# LOC100284565 – Stem 28 kDa glycoprotein in Zea mays

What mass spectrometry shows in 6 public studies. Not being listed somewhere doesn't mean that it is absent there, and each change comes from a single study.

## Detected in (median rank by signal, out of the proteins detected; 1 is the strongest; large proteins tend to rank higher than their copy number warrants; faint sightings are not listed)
* root — #270 of 3700 (2 studies, 31 to 510)
* leaf (Zea mays with Bipolaris maydis) — #180 of 680 (1 study)
* root (Zea mays with Herbaspirillum seropedicae) — #560 of 1000 (1 study)
* leaf — #810 of 1600 (2 studies, 630 to 1000)

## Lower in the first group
* leaves of popcorn maize seedlings of the osmotic-tolerant inbred line 1824-2; PEG osmotic stress vs control in tolerant line: 3.1x (n=3)
* leaves of popcorn maize seedlings of the osmotic-sensitive inbred line 1877-3; PEG osmotic stress vs control in sensitive line: 1.6x (n=3)